**CUB domain-containing protein (APZ42_015453) in Daphnia magna**

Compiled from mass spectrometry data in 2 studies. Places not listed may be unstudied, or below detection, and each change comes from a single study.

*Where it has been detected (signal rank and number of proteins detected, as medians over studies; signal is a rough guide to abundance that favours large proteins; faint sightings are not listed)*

  whole body [rank 1100 of 4400 (1 study)]
  whole organism [rank 1200 of 2300 (1 study)]
  gut [rank 1800 of 5000 (1 study)]